== Rattus norvegicus Fastkd2 (FAST kinase domain-containing protein 2, mitochondrial) [Q5M7V7] ==

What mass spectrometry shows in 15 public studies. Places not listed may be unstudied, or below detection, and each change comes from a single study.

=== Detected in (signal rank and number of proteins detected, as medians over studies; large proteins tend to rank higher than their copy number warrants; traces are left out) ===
* heart — rank 2100 of 6400 (3 studies, 1700 to 3300)
* heart left ventricle — rank 1700 of 3400 (1 study)
* kidney tubules — rank 2600 of 5900 (1 study)
* primitive heart tube — rank 2900 of 7100 (1 study)
* heart primordium — rank 3200 of 7200 (1 study)
* frontal cortex — rank 3100 of 6700 (1 study)
* left ventricle — rank 3000 of 5400 (1 study)
* atrial cardiomyocytes — rank 2700 of 4400 (1 study)
* kidney — rank 3600 of 7600 (2 studies, 3100 to 4200)
* glomerulus — rank 3300 of 6200 (1 study)
* right ventricle — rank 3100 of 5300 (1 study)
* medial prefrontal cortex — rank 3000 of 4500 (1 study)
* spinal cord — rank 3500 of 5500 (2 studies, 3200 to 3800)
* right atrium — rank 3700 of 5700 (1 study)
* left atrium — rank 3900 of 5600 (1 study)
* bone marrow mesenchymal stromal cells — rank 4500 of 7300 (1 study)
* INS-1E cells — rank 6100 of 10000 (1 study)

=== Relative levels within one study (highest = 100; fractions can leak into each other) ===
* fractions of INS-1E cells: membranes 100, nucleus 37, whole 36

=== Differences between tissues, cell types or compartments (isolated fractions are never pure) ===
* membrane fraction vs total lysate — Rattus norvegicus INS-1E cells — 2.2-fold higher (n=3)
* left atrium vs left ventricle — heart tissue of rats — 2.1-fold lower (n=3)